Chaetomium thermophilum CTHT_0048990 (UDP-glucose-glycoprotein glucosyltransferase-like protein) [G0SB58]

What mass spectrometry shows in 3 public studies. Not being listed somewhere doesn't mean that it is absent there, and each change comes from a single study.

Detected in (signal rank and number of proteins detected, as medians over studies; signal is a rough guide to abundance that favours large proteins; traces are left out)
mycelium; rank 280 of 3700 (1 study)
cultured cells; rank 540 of 5000 (1 study)

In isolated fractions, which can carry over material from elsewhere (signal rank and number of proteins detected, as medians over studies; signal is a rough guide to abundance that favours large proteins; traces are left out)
cultured cells, high-molecular-weight SEC fractions; rank 820 of 3000 (1 study)